C4B63_1g1402, Putative retrotransposon hot spot (RHS) protein in Trypanosoma cruzi

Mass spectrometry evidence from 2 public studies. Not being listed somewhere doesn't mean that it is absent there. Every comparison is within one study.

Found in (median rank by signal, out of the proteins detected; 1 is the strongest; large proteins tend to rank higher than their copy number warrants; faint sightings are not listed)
- cultured cells [rank 160 of 3200 (1 study)]
- cultured cells (Trypanosoma cruzi with Rattus norvegicus) [rank 320 of 3100 (1 study)]

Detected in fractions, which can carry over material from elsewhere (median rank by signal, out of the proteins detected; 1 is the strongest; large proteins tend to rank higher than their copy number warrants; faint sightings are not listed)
- cultured cells, soluble fraction [rank 480 of 2000 (1 study)]

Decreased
- amastigotes vs epimastigotes [Trypanosoma cruzi Sylvio X10 amastigotes purified from infected H9-C2 cardiomyocyte cultures vs Trypanosoma cruzi Sylvio X10 epimastigotes from axenic culture]: 1.5-fold (n=4)
- cell-derived trypomastigotes vs epimastigotes [Trypanosoma cruzi Sylvio X10 cell culture-derived trypomastigotes from infected H9-C2 cardiomyocyte cultures vs Trypanosoma cruzi Sylvio X10 epimastigotes from axenic culture]: 2.6-fold (n=4)